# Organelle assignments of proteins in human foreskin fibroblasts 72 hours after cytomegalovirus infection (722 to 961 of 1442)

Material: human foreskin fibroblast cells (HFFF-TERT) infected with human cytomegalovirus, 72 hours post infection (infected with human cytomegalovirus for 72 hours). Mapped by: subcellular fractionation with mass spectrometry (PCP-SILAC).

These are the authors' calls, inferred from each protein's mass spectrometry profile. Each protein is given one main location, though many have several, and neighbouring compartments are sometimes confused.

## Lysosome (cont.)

| gene | protein | note |
| --- | --- | --- |
| GLB1 | Beta-galactosidase |  |
| GM2A | Ganglioside GM2 activator |  |
| GNS | N-acetylglucosamine-6-sulfatase |  |
| HEXA | Beta-hexosaminidase subunit alpha |  |
| HEXB | Beta-hexosaminidase subunit beta |  |
| HTATIP2 | Protein HTATIP2 | UniProt gives cytoplasm |
| IDUA | Alpha-L-iduronidase |  |
| MAN2B1 | Lysosomal alpha-mannosidase |  |
| MIA2 | Melanoma inhibitory activity protein 2 | UniProt gives endoplasmic reticulum |
| MYH10 | Myosin-10 | UniProt gives cell projection and lamellipodium |
| MYH14 | Myosin-14 |  |
| MYH9 | Myosin-9 | UniProt gives cytoplasm and cytoskeleton |
| MYL6 | Myosin light polypeptide 6 |  |
| MYO18A | Unconventional myosin-XVIIIa | UniProt gives Golgi and cytoplasm |
| NAGLU | Alpha-N-acetylglucosaminidase |  |
| NPC2 | NPC intracellular cholesterol transporter 2 |  |
| OSTM1 | Osteopetrosis-associated transmembrane protein 1 |  |
| PLA2G15 | Lysosomal phospholipase A and acyltransferase |  |
| PLBD2 | Putative phospholipase B-like 2 |  |
| PLD3 | 5'-3' exonuclease PLD3 |  |
| PPT1 | Palmitoyl-protein thioesterase 1 |  |
| PRCP | Lysosomal Pro-X carboxypeptidase |  |
| PTRH2 | Peptidyl-tRNA hydrolase 2, mitochondrial | UniProt gives mitochondrion |
| RNASET2 | Ribonuclease T2 |  |
| RPL27 | Large ribosomal subunit protein eL27 | UniProt gives cytoplasm and cytosol |
| RPL6 | Large ribosomal subunit protein eL6 | UniProt gives cytoplasm and cytosol |
| SCPEP1 | Retinoid-inducible serine carboxypeptidase | UniProt gives secreted |
| SGSH | N-sulphoglucosamine sulphohydrolase |  |
| SIAE | Sialate O-acetylesterase |  |
| SLC39A7 | Zinc transporter SLC39A7 | UniProt gives endoplasmic reticulum and Golgi |
| STK11IP | Serine/threonine-protein kinase 11-interacting protein | UniProt gives cytoplasm |
| TMEM192 | Transmembrane protein 192 |  |
| TPP1 | Tripeptidyl-peptidase 1 |  |
| TRIM26 | Tripartite motif-containing protein 26 | UniProt gives cytoplasm and nucleus |

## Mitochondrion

| symbol | protein | note |
| --- | --- | --- |
| AARS2 | Alanine--tRNA ligase, mitochondrial |  |
| AASS | Alpha-aminoadipic semialdehyde synthase, mitochondrial |  |
| ABCB7 | Iron-sulfur clusters transporter ABCB7, mitochondrial |  |
| ABCB8 | Mitochondrial potassium channel ATP-binding subunit |  |
| ABHD10 | Palmitoyl-protein thioesterase ABHD10, mitochondrial |  |
| ABHD11 | sn-1-specific diacylglycerol lipase ABHD11 |  |
| ACAA2 | 3-ketoacyl-CoA thiolase, mitochondrial |  |
| ACAD8 | Isobutyryl-CoA dehydrogenase, mitochondrial |  |
| ACAD9 | Complex I assembly factor ACAD9, mitochondrial |  |
| ACADM | Medium-chain specific acyl-CoA dehydrogenase, mitochondrial |  |
| ACADSB | Short/branched chain specific acyl-CoA dehydrogenase, mitochondrial |  |
| ACADVL | Very long-chain specific acyl-CoA dehydrogenase, mitochondrial |  |
| ACAT1 | Acetyl-CoA acetyltransferase, mitochondrial |  |
| ACO2 | Aconitate hydratase, mitochondrial |  |
| ACOT13 | Acyl-coenzyme A thioesterase 13 |  |
| ACOT9 | Acyl-coenzyme A thioesterase 9, mitochondrial |  |
| ACSF2 | Medium-chain acyl-CoA ligase ACSF2, mitochondrial |  |
| ACSF3 | Malonate--CoA ligase ACSF3, mitochondrial |  |
| ACSS3 | Acyl-CoA synthetase short-chain family member 3, mitochondrial |  |
| AFG3L2 | Mitochondrial inner membrane m-AAA protease component AFG3L2 |  |
| AGK | Acylglycerol kinase, mitochondrial |  |
| AIFM1 | Apoptosis-inducing factor 1, mitochondrial |  |
| AK2 | Adenylate kinase 2, mitochondrial |  |
| AK3 | GTP:AMP phosphotransferase AK3, mitochondrial |  |
| ALDH18A1 | Delta-1-pyrroline-5-carboxylate synthase |  |
| ALDH1L2 | Mitochondrial 10-formyltetrahydrofolate dehydrogenase |  |
| ALDH2 | Aldehyde dehydrogenase, mitochondrial |  |
| ALDH4A1 | Delta-1-pyrroline-5-carboxylate dehydrogenase, mitochondrial |  |
| ALDH6A1 | Methylmalonate-semialdehyde/malonate-semialdehyde dehydrogenase [acylating], mitochondrial |  |
| ALDH7A1 | Alpha-aminoadipic semialdehyde dehydrogenase |  |
| ALDH9A1 | 4-trimethylaminobutyraldehyde dehydrogenase | UniProt gives cytoplasm and cytosol |
| ARG2 | Arginase-2, mitochondrial |  |
| ARL2 | ADP-ribosylation factor-like protein 2 |  |
| ARMC10 | Armadillo repeat-containing protein 10 |  |
| ARMCX3 | Armadillo repeat-containing X-linked protein 3 |  |
| ATAD3B | ATPase family AAA domain-containing protein 3B |  |
| ATP5F1B | ATP synthase F(1) complex subunit beta, mitochondrial |  |
| ATP5F1C | ATP synthase F(1) complex subunit gamma, mitochondrial |  |
| ATP5F1D | ATP synthase F(1) complex subunit delta, mitochondrial |  |
| ATP5F1E | ATP synthase F(1) complex subunit epsilon, mitochondrial |  |
| ATP5IF1 | ATPase inhibitor, mitochondrial |  |
| ATP5ME | ATP synthase F(0) complex subunit e, mitochondrial |  |
| ATP5MG | ATP synthase F(0) complex subunit g, mitochondrial |  |
| ATP5MK | ATP synthase F(0) complex subunit k, mitochondrial |  |
| ATP5PB | ATP synthase peripheral stalk subunit b, mitochondrial |  |
| ATP5PD | ATP synthase peripheral stalk subunit d, mitochondrial |  |
| ATP5PO | ATP synthase peripheral stalk subunit OSCP, mitochondrial |  |
| AUH | Methylglutaconyl-CoA hydratase, mitochondrial |  |
| AURKAIP1 | Small ribosomal subunit protein mS38 |  |
| BAK1 | Bcl-2 homologous antagonist/killer |  |
| BAX | Apoptosis regulator BAX |  |
| BCAT2 | Branched-chain-amino-acid aminotransferase, mitochondrial |  |
| BCKDHA | 2-oxoisovalerate dehydrogenase subunit alpha, mitochondrial |  |
| BCKDK | Branched-chain alpha-ketoacid dehydrogenase kinase |  |
| BCS1L | Mitochondrial chaperone BCS1 |  |
| BPHL | Serine hydrolase BPHL |  |
| C1QBP | Complement component 1 Q subcomponent-binding protein, mitochondrial |  |
| CARD19 | Caspase recruitment domain-containing protein 19 |  |
| CARS2 | Probable cysteine--tRNA ligase, mitochondrial |  |
| CCDC127 | Coiled-coil domain-containing protein 127 |  |
| CCDC50 | Coiled-coil domain-containing protein 50 | UniProt gives cytoplasm |
| CCDC51 | Mitochondrial potassium channel |  |
| CCDC90B | Coiled-coil domain-containing protein 90B, mitochondrial |  |
| CDK5RAP1 | Mitochondrial tRNA methylthiotransferase CDK5RAP1 |  |
| CHCHD3 | MICOS complex subunit MIC19 |  |
| CHCHD4 | Mitochondrial intermembrane space import and assembly protein 40 |  |
| CHCHD6 | MICOS complex subunit MIC25 |  |
| CKAP5 | Cytoskeleton-associated protein 5 | UniProt gives cytoplasm and cytoskeleton |
| CLPB | Mitochondrial disaggregase |  |
| CLPP | ATP-dependent Clp protease proteolytic subunit, mitochondrial |  |
| CLPX | ATP-dependent clpX-like chaperone, mitochondrial |  |
| CNRIP1 | CB1 cannabinoid receptor-interacting protein 1 |  |
| COA3 | Cytochrome c oxidase assembly factor 3 homolog, mitochondrial |  |
| COA6 | Cytochrome c oxidase assembly factor 6 homolog |  |
| COA7 | Cytochrome c oxidase assembly factor 7 |  |
| COQ6 | Ubiquinone biosynthesis monooxygenase COQ6, mitochondrial |  |
| COQ7 | NADPH-dependent 3-demethoxyubiquinone 3-hydroxylase, mitochondrial |  |
| COQ9 | Ubiquinone biosynthesis protein COQ9, mitochondrial |  |
| COX14 | Cytochrome c oxidase assembly protein COX14 |  |
| COX15 | Heme A synthase COX15 |  |
| COX4I1 | Cytochrome c oxidase subunit 4 isoform 1, mitochondrial |  |
| COX5A | Cytochrome c oxidase subunit 5A, mitochondrial |  |
| COX5B | Cytochrome c oxidase subunit 5B, mitochondrial |  |
| COX6B1 | Cytochrome c oxidase subunit 6B1 |  |
| COX6C | Cytochrome c oxidase subunit 6C |  |
| COX7A2 | Cytochrome c oxidase subunit 7A2, mitochondrial |  |
| COX7A2L | Cytochrome c oxidase subunit 7A2-like, mitochondrial |  |
| COX7C | Cytochrome c oxidase subunit 7C, mitochondrial |  |
| COX8A | Cytochrome c oxidase subunit 8A, mitochondrial |  |
| CPOX | Oxygen-dependent coproporphyrinogen-III oxidase, mitochondrial |  |
| CPT2 | Carnitine O-palmitoyltransferase 2, mitochondrial |  |
| CRAT | Carnitine O-acetyltransferase |  |
| CRYZ | Quinone oxidoreductase | UniProt gives cytoplasm |
| CS | Citrate synthase, mitochondrial |  |
| CYP27A1 | Sterol 26-hydroxylase, mitochondrial |  |
| DAP3 | Small ribosomal subunit protein mS29 |  |
| DARS2 | Aspartate--tRNA ligase, mitochondrial |  |
| DBT | Lipoamide acyltransferase component of branched-chain alpha-keto acid dehydrogenase complex, mitochondrial |  |
| DDX28 | Probable ATP-dependent RNA helicase DDX28 |  |
| DECR1 | 2,4-dienoyl-CoA reductase [(3E)-enoyl-CoA-producing], mitochondrial |  |
| DHX30 | ATP-dependent RNA helicase DHX30 |  |
| DIABLO | Diablo IAP-binding mitochondrial protein |  |
| DLAT | Dihydrolipoyllysine-residue acetyltransferase component of pyruvate dehydrogenase complex, mitochondrial |  |
| DLD | Dihydrolipoyl dehydrogenase, mitochondrial |  |
| DLST | Dihydrolipoyllysine-residue succinyltransferase component of 2-oxoglutarate dehydrogenase complex, mitochondrial |  |
| DMAC2L | ATP synthase subunit s, mitochondrial |  |
| DNAJA3 | DnaJ homolog subfamily A member 3, mitochondrial |  |
| DNAJC11 | DnaJ homolog subfamily C member 11 |  |
| DNPEP | Aspartyl aminopeptidase | UniProt gives cytoplasm |
| DUT | Deoxyuridine 5'-triphosphate nucleotidohydrolase, mitochondrial |  |
| EARS2 | Nondiscriminating glutamyl-tRNA synthetase EARS2, mitochondrial |  |
| ECHS1 | Enoyl-CoA hydratase, mitochondrial |  |
| ECI1 | Enoyl-CoA delta isomerase 1, mitochondrial |  |
| ECSIT | Evolutionarily conserved signaling intermediate in Toll pathway, mitochondrial |  |
| ELAC2 | Zinc phosphodiesterase ELAC protein 2 |  |
| ENDOG | Endonuclease G, mitochondrial |  |
| ERAL1 | GTPase Era, mitochondrial |  |
| ETFA | Electron transfer flavoprotein subunit alpha, mitochondrial |  |
| ETFB | Electron transfer flavoprotein subunit beta |  |
| ETFDH | Electron transfer flavoprotein-ubiquinone oxidoreductase, mitochondrial |  |
| FAHD1 | Oxaloacetate tautomerase FAHD1, mitochondrial |  |
| FAHD2B | Oxaloacetate tautomerase FAHD2B, mitochondrial |  |
| FAM136A | Protein FAM136A |  |
| FASTKD1 | FAST kinase domain-containing protein 1, mitochondrial |  |
| FASTKD2 | FAST kinase domain-containing protein 2, mitochondrial |  |
| FASTKD5 | FAST kinase domain-containing protein 5, mitochondrial |  |
| FDX1 | Adrenodoxin, mitochondrial |  |
| FDXR | NADPH:adrenodoxin oxidoreductase, mitochondrial |  |
| FECH | Ferrochelatase, mitochondrial |  |
| FH | Fumarate hydratase, mitochondrial |  |
| FLAD1 | FAD synthase |  |
| FUNDC2 | FUN14 domain-containing protein 2 |  |
| FXN | Frataxin, mitochondrial |  |
| GADD45GIP1 | Large ribosomal subunit protein mL64 |  |
| GATC | Glutamyl-tRNA(Gln) amidotransferase subunit C, mitochondrial |  |
| GATD3 | Glutamine amidotransferase-like class 1 domain-containing protein 3, mitochondrial |  |
| GCAT | 2-amino-3-ketobutyrate coenzyme A ligase, mitochondrial |  |
| GCDH | Glutaryl-CoA dehydrogenase, mitochondrial |  |
| GCSH | Glycine cleavage system H protein, mitochondrial |  |
| GFM1 | Elongation factor G, mitochondrial |  |
| GHITM | Growth hormone-inducible transmembrane protein |  |
| GLRX5 | Glutaredoxin-related protein 5, mitochondrial |  |
| GLUD1 | Glutamate dehydrogenase 1, mitochondrial |  |
| GOT2 | Aspartate aminotransferase, mitochondrial |  |
| GPD2 | Glycerol-3-phosphate dehydrogenase, mitochondrial |  |
| GRHPR | Glyoxylate reductase/hydroxypyruvate reductase |  |
| GRPEL1 | GrpE protein homolog 1, mitochondrial |  |
| GRSF1 | G-rich sequence factor 1 |  |
| GSR | Glutathione reductase, mitochondrial |  |
| GTPBP10 | GTP-binding protein 10 | UniProt gives nucleus and nucleolus |
| HADH | Hydroxyacyl-coenzyme A dehydrogenase, mitochondrial |  |
| HADHA | Trifunctional enzyme subunit alpha, mitochondrial |  |
| HADHB | Trifunctional enzyme subunit beta, mitochondrial |  |
| HAGH | Hydroxyacylglutathione hydrolase, mitochondrial |  |
| HAX1 | HCLS1-associated protein X-1 |  |
| HCCS | Holocytochrome c-type synthase |  |
| HDHD3 | Haloacid dehalogenase-like hydrolase domain-containing protein 3 |  |
| HDHD5 | Haloacid dehalogenase-like hydrolase domain-containing 5 |  |
| HIBCH | 3-hydroxyisobutyryl-CoA hydrolase, mitochondrial |  |
| HINT2 | Adenosine 5'-monophosphoramidase HINT2 |  |
| HMGCL | Hydroxymethylglutaryl-CoA lyase, mitochondrial |  |
| HSCB | Iron-sulfur cluster co-chaperone protein HscB |  |
| HSD17B10 | 3-hydroxyacyl-CoA dehydrogenase type-2 |  |
| HSDL1 | Inactive hydroxysteroid dehydrogenase-like protein 1 |  |
| HSDL2 | Hydroxysteroid dehydrogenase-like protein 2 |  |
| HSPA9 | Stress-70 protein, mitochondrial |  |
| HSPD1 | 60 kDa heat shock protein, mitochondrial |  |
| HSPE1 | 10 kDa heat shock protein, mitochondrial |  |
| HTRA2 | Serine protease HTRA2, mitochondrial |  |
| IARS2 | Isoleucine--tRNA ligase, mitochondrial |  |
| IDH2 | Isocitrate dehydrogenase [NADP], mitochondrial |  |
| IDH3A | Isocitrate dehydrogenase [NAD] subunit alpha, mitochondrial |  |
| IDH3B | Isocitrate dehydrogenase [NAD] subunit beta, mitochondrial |  |
| IDH3G | Isocitrate dehydrogenase [NAD] subunit gamma, mitochondrial |  |
| IPO5 | Importin-5 | UniProt gives cytoplasm and nucleus |
| ISCA2 | Iron-sulfur cluster assembly 2 homolog, mitochondrial |  |
| ISCU | Iron-sulfur cluster assembly enzyme ISCU |  |
| ISOC2 | Isochorismatase domain-containing protein 2 | UniProt gives cytoplasm and nucleus |
| KARS1 | Lysine--tRNA ligase |  |
| KGD4 | Alpha-ketoglutarate dehydrogenase component 4 |  |
| KYAT3 | Kynurenine--oxoglutarate transaminase 3 |  |
| L2HGDH | L-2-hydroxyglutarate dehydrogenase, mitochondrial |  |
| LACTB | Serine beta-lactamase-like protein LACTB, mitochondrial |  |
| LAP3 | Cytosol aminopeptidase | UniProt gives cytoplasm |
| LARS2 | Leucine--tRNA ligase, mitochondrial |  |
| LETM1 | Mitochondrial proton/calcium exchanger protein |  |
| LONP1 | Lon protease homolog, mitochondrial |  |
| LRPPRC | Leucine-rich PPR motif-containing protein, mitochondrial |  |
| MAIP1 | m-AAA protease-interacting protein 1, mitochondrial |  |
| MAOA | Amine oxidase [flavin-containing] A |  |
| MARS2 | Methionine--tRNA ligase, mitochondrial |  |
| MCAT | Malonyl-CoA-acyl carrier protein transacylase, mitochondrial |  |
| MCCC1 | Methylcrotonoyl-CoA carboxylase subunit alpha, mitochondrial |  |
| MCCC2 | Methylcrotonoyl-CoA carboxylase beta chain, mitochondrial |  |
| MCU | Calcium uniporter protein, mitochondrial |  |
| MCUB | Calcium uniporter regulatory subunit MCUb, mitochondrial |  |
| MDH2 | Malate dehydrogenase, mitochondrial |  |
| ME2 | NAD-dependent malic enzyme, mitochondrial |  |
| MECR | Enoyl-[acyl-carrier-protein] reductase, mitochondrial |  |
| MFN1 | Mitofusin-1 |  |
| MFN2 | Mitofusin-2 |  |
| MGST3 | Glutathione S-transferase 3, mitochondrial |  |
| MICU1 | Calcium uptake protein 1, mitochondrial |  |
| MIPEP | Mitochondrial intermediate peptidase |  |
| MMAB | Corrinoid adenosyltransferase MMAB |  |
| MMUT | Methylmalonyl-CoA mutase, mitochondrial |  |